## MAEA – E3 ubiquitin-protein transferase MAEA, Homo sapiens (entries 1 to 169 of 339)

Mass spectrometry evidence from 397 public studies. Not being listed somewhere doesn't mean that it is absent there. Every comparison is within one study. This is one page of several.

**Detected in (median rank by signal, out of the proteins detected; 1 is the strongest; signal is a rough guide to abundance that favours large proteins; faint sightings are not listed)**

* NT2-D1 cells | no. 810 of 5000 (1 study)
* iPSC-derived midbrain progenitor cells | no. 1200 of 6700 (1 study)
* valve interstitial cells | no. 1800 of 7600 (1 study)
* blood | no. 1300 of 3400 (1 study)
* HEK293T cells (Homo sapiens with Severe acute respiratory syndrome coronavirus 2) | no. 1600 of 5200 (1 study)
* skeletal muscle fibers | no. 1300 of 3200 (1 study)
* BT-20 cells | no. 2200 of 8100 (1 study)
* glioma stem cells | no. 2200 of 8500 (2 studies, 1700 to 2700)
* Merkel cell carcinoma xenograft tumor (Homo sapiens with Mus musculus) | no. 2500 of 11000 (1 study)
* cerebral cortex | no. 1900 of 5500 (1 study)
* MD55A3 cells | no. 2300 of 7700 (1 study)
* neural progenitor cells | no. 2300 of 7500 (2 studies, 1300 to 3300)
* GSC456 glioblastoma stem cells | no. 2300 of 7000 (1 study)
* colon cancer cells | no. 2100 of 6100 (1 study)
* MEL202 R625G-DEG cells | no. 2500 of 7900 (1 study)
* lymphoma cell lines | no. 2700 of 9100 (1 study)
* HaCaT cells (Homo sapiens with Human alphaherpesvirus 1) | no. 2100 of 5800 (1 study)
* AML cells | no. 2200 of 6200 (2 studies, 640 to 3800)
* H460 cells | no. 2300 of 6500 (1 study)
* MNT-1 cells | no. 2300 of 5800 (2 studies, 1800 to 2700)
* cervical squamous cell carcinoma cells | no. 2500 of 6300 (1 study)
* renal proximal tubular epithelial cells (Homo sapiens with BK polyomavirus) | no. 2600 of 6400 (1 study)
* Ishikawa cells | no. 2700 of 6800 (1 study)
* melanoma | no. 2800 of 7400 (2 studies, 2600 to 3000)
* 293T cells | no. 2900 of 7600 (1 study)
* renal proximal tubular epithelial cells | no. 2700 of 6400 (1 study)
* 293T cells (Homo sapiens with Severe acute respiratory syndrome coronavirus 2) | no. 2900 of 7600 (1 study)
* NCI-H660 cells | no. 3300 of 9500 (1 study)
* Caco-2 cells | no. 2900 of 7100 (2 studies, 1600 to 4100)
* TIG-3 cells | no. 2800 of 6700 (1 study)
* cancer cell lines | no. 2900 of 6900 (2 studies, 1200 to 4600)
* Huh7 cells (Homo sapiens with Severe acute respiratory syndrome coronavirus 2) | no. 3100 of 7600 (1 study)
* HUVEC-CS cells | no. 2700 of 5900 (1 study)
* NCI-H1568 cells | no. 3000 of 7200 (1 study)
* SK-MEL-28 cells | no. 3700 of 11000 (1 study)
* RKO cells | no. 2900 of 6500 (4 studies, 2800 to 4000)
* HT-29 cells | no. 3300 of 8300 (4 studies, 2400 to 4800)
* SKOV3-IP1 cells | no. 2900 of 6300 (1 study)
* GP2d cells | no. 2900 of 6200 (1 study)
* K562 cells | no. 3100 of 6900 (17 studies, middle half 2600 to 3500)
* breast tumor | no. 2600 of 4800 (2 studies, 1000 to 4100)
* fibroblasts (Homo sapiens with human cytomegalovirus) | no. 3100 of 6600 (1 study)
* ARPE-19 cells | no. 3500 of 8300 (1 study)
* SUM159PT cells | no. 3200 of 6800 (2 studies, 2400 to 3900)
* NALM-6 cells | no. 3500 of 8100 (1 study)
* mesenchymal stem cells | no. 3200 of 6900 (2 studies, 2300 to 4100)
* trophectoderm-like cells | no. 3600 of 8600 (1 study)
* SEM cells | no. 3500 of 8100 (1 study)
* ERα-CALUX cells | no. 2700 of 4700 (1 study)
* LNCaP cells | no. 3400 of 7600 (2 studies, 2900 to 3900)
* osteosarcoma cells | no. 3300 of 7100 (1 study)
* BT-474 cells | no. 3500 of 8000 (2 studies, 2800 to 4200)
* entorhinal cortex | no. 2700 of 4800 (1 study)
* T-REx-293 cells | no. 3700 of 8900 (1 study)
* RC-K8 cells | no. 3500 of 7800 (1 study)
* glioblastoma cells | no. 3700 of 8700 (2 studies, 2500 to 5000)
* T cells | no. 2800 of 4800 (4 studies, 1700 to 3400)
* UM-UC-3 cells | no. 2900 of 5200 (1 study)
* prefrontal cortex | no. 3700 of 8500 (1 study)
* OECM-1 cells | no. 3300 of 6700 (1 study)
* THP-1 macrophages (Homo sapiens with Vaccinia virus) | no. 3400 of 7200 (1 study)
* hippocampus | no. 2900 of 5000 (2 studies, 2400 to 3300)
* MOLM-13 cells | no. 3100 of 5800 (3 studies, 2200 to 3500)
* iPSC-derived macrophages | no. 3900 of 9100 (1 study)
* Jurkat cells | no. 3400 of 6800 (11 studies, middle half 2700 to 3800)
* HEK293T cells | no. 3400 of 7000 (21 studies, middle half 2800 to 3700)
* PNT1A cells | no. 3000 of 5300 (1 study)
* bone marrow plasma cells | no. 3200 of 5900 (1 study)
* HT-1080 cells | no. 3800 of 8500 (2 studies)
* Huh7 cells (Homo sapiens with MERS coronavirus) | no. 3400 of 6900 (1 study)
* giant cell tumor of bone cells | no. 3500 of 7000 (1 study)
* MDA-MB-468 cells | no. 3400 of 6700 (3 studies, 3000 to 3800)
* Flp-In 293 cells | no. 3600 of 7700 (1 study)
* A375 cells | no. 3500 of 6800 (7 studies, 2900 to 4900)
* KM12 cells | no. 3400 of 6700 (1 study)
* temporal cortex | no. 3100 of 5300 (1 study)
* T47D cells | no. 3400 of 6400 (2 studies, 3200 to 3500)
* skin fibroblasts | no. 3600 of 7300 (2 studies)
* MV4-11 cells | no. 3500 of 7000 (4 studies, 3100 to 4100)
* THP-1 cells | no. 3300 of 6100 (9 studies, middle half 3200 to 3600)
* SW620 cells | no. 3500 of 6800 (3 studies, 3200 to 3500)
* LS180 cells | no. 4500 of 11000 (1 study)
* skin | no. 3100 of 5200 (1 study)
* embryoid bodies | no. 3700 of 7200 (1 study)
* skull | no. 2800 of 4200 (2 studies, 2000 to 3600)
* KG-1 cells | no. 3400 of 6000 (1 study)
* A431 cells | no. 3900 of 8000 (2 studies, 3300 to 4400)
* thoracic aorta | no. 3600 of 6800 (1 study)
* U1 cells (Homo sapiens with Human immunodeficiency virus 1) | no. 3500 of 6400 (1 study)
* H1299 cells | no. 3800 of 7500 (2 studies, 3400 to 4200)
* foreskin fibroblasts | no. 3700 of 7200 (1 study)
* SNU-C5 cells (Homo sapiens with Escherichia coli) | no. 4200 of 9100 (1 study)
* MM.1S cells | no. 3700 of 6800 (5 studies, 3000 to 4100)
* SW480 cells | no. 3900 of 7900 (5 studies, 3300 to 5000)
* CD4+ CAR-T cells | no. 3200 of 5100 (1 study)
* HEK293 cells | no. 3900 of 7600 (18 studies, middle half 3400 to 4500)
* EOL-1 cells | no. 3400 of 5900 (1 study)
* sperm | no. 3200 of 5000 (3 studies, 1600 to 3300)
* pelvis | no. 3300 of 5400 (1 study)
* EGI-1 cells | no. 3400 of 5800 (1 study)
* perirhinal cortex | no. 3100 of 4900 (1 study)
* OCI-Ly1 cells | no. 4000 of 7900 (1 study)
* MIA PaCa-2 cells | no. 3700 of 6800 (5 studies, 2500 to 4700)
* substantia nigra | no. 3300 of 5200 (1 study)
* RS4;11 cells | no. 3400 of 5800 (1 study)
* cultured cancer cells | no. 4100 of 8300 (1 study)
* brain endothelial cells | no. 4200 of 8500 (1 study)
* MEG-01 cells | no. 3800 of 7300 (2 studies, 3600 to 4100)
* kidney tubular epithelial cells | no. 4300 of 9200 (1 study)
* induced neurons | no. 3900 of 7600 (3 studies, 3300 to 4300)
* Huh7 cells (Homo sapiens with SARS coronavirus) | no. 3600 of 6500 (1 study)
* BT-549 cells | no. 3900 of 7200 (2 studies, 3400 to 4300)
* aortic endothelial cells | no. 4200 of 8600 (1 study)
* induced pluripotent stem cells | no. 4000 of 7800 (11 studies, middle half 3900 to 4500)
* PL-21 cells | no. 3500 of 5700 (1 study)
* leukemic stem/progenitor cells | no. 4000 of 7800 (1 study)
* iPSC-derived endothelial cells | no. 3800 of 6700 (1 study)
* pelvis bone marrow | no. 3400 of 5500 (1 study)
* iPSC-derived astrocytes (Homo sapiens with JC polyomavirus) | no. 4000 of 7600 (1 study)
* fibroblasts (Homo sapiens with Human betaherpesvirus 5) | no. 3800 of 6900 (1 study)
* SET-2 cells | no. 3500 of 5900 (1 study)
* TT cells | no. 4200 of 8100 (1 study)
* Hs 578T cells | no. 3500 of 5600 (2 studies, 3200 to 3800)
* kidney endothelial cells | no. 4300 of 8500 (1 study)
* SNU-C5 cells | no. 4100 of 8000 (1 study)
* bone marrow mesenchymal stem cells | no. 3900 of 7100 (1 study)
* iPSC-derived neural cells | no. 4200 of 8300 (1 study)
* KMS-34 cells | no. 3200 of 4700 (1 study)
* MM6 cells | no. 3600 of 5900 (1 study)
* PC-3 cells | no. 4000 of 7500 (4 studies, 3500 to 4500)
* iPSC-derived microglia | no. 3800 of 6700 (2 studies, 3600 to 4000)
* SK-N-BE(2) cells (Homo sapiens with Human alphaherpesvirus 3) | no. 3500 of 5600 (1 study)
* PSN1 cells | no. 4400 of 8900 (1 study)
* hESC-derived organoids | no. 3900 of 7200 (1 study)
* HEK293 Flp-In cells | no. 4300 of 8400 (1 study)
* KBM-7 cells | no. 4100 of 7500 (1 study)
* NCI-H1975 cells | no. 4200 of 7900 (1 study)
* KG-1a cells | no. 3600 of 6000 (1 study)
* HepG2 cells | no. 4100 of 7800 (12 studies, middle half 3400 to 4500)
* HCT116 cells | no. 3800 of 6700 (17 studies, middle half 3300 to 4100)
* THP-1 macrophages | no. 3500 of 5500 (4 studies, 3100 to 3700)
* HFFF2 cells (Homo sapiens with Human betaherpesvirus 5) | no. 3900 of 6800 (1 study)
* SK-N-BE(2) cells | no. 3900 of 6800 (2 studies, 3700 to 4100)
* OVCAR-8 cells | no. 3800 of 6600 (1 study)
* CA1 region of hippocampus | no. 3400 of 5300 (1 study)
* UT-7 cells | no. 3600 of 5900 (1 study)
* blood outgrowth endothelial cells | no. 4300 of 8300 (1 study)
* DU145 cells | no. 3700 of 6000 (1 study)
* fibroblasts | no. 4000 of 7200 (2 studies, 3600 to 4500)
* U2OS cells | no. 4100 of 7500 (8 studies, middle half 3800 to 4600)
* Caco-2 cells (Homo sapiens with Severe acute respiratory syndrome coronavirus 2) | no. 4100 of 7400 (1 study)
* liver endothelial cells | no. 4400 of 8400 (1 study)
* SH-SY5Y cells | no. 4200 of 8000 (8 studies, middle half 3900 to 4600)
* SK-MEL-147 cells | no. 4200 of 8000 (1 study)
* CD34+ hematopoietic stem/progenitor cells | no. 4000 of 7000 (1 study)
* LM2 cells | no. 4100 of 7400 (1 study)
* adrenal gland | no. 3800 of 6300 (1 study)
* T-ALL cells | no. 4100 of 7500 (1 study)
* Mono-Mac-6 cells | no. 3700 of 6000 (1 study)
* Huh7 cells | no. 4200 of 7600 (7 studies, 3100 to 5700)
* HUVEC | no. 4100 of 7500 (4 studies, 4000 to 4500)
* T24 cells | no. 4200 of 7700 (2 studies, 3800 to 4700)
* MDA-MB-231 cells | no. 4000 of 6800 (8 studies, middle half 3600 to 4400)
* BLM cells | no. 4200 of 7700 (1 study)
* PLB-985 cells | no. 3700 of 5900 (1 study)
* PANC-1 cells | no. 4100 of 7200 (4 studies, 3600 to 4900)
* THP-1 cells (Homo sapiens with Semliki Forest virus) | no. 3400 of 4900 (1 study)
* HaCaT cells | no. 4400 of 8400 (3 studies, 2200 to 4700)
* SW1990 cells | no. 4000 of 7000 (1 study)